# H13 (Histocompatibility 13) in Mus musculus [A3KGR9]

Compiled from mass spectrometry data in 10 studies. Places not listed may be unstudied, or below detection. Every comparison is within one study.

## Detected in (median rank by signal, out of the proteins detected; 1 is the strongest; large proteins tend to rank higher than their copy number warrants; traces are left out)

Hepa 1-6 cells  #580 of 4500 (1 study)
anterior presomitic mesoderm  #3200 of 7500 (1 study)
posterior presomitic mesoderm  #3400 of 7400 (1 study)
somites  #3500 of 7500 (1 study)
striatum  #3600 of 7800 (1 study)
hippocampus  #3500 of 7200 (2 studies, 2900 to 4100)
prefrontal cortex  #4200 of 6200 (1 study)
fibroblasts  #5000 of 7900 (1 study)

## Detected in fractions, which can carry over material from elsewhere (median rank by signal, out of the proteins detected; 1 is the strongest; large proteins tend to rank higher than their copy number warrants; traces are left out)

testis, extracellular vesicles  #100 of 500 (1 study)

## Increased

primary CD4+ T cells from mice transduced with an empty vector | CD3/CD28 activation for 48 h vs non-stimulated, empty vector | 1.9× (n=4)
quiescent primary lung fibroblasts from mice, grown to confluence in culture | 32 °C vs 37 °C, both in 350 mOsm/l medium | 1.6× (n=2)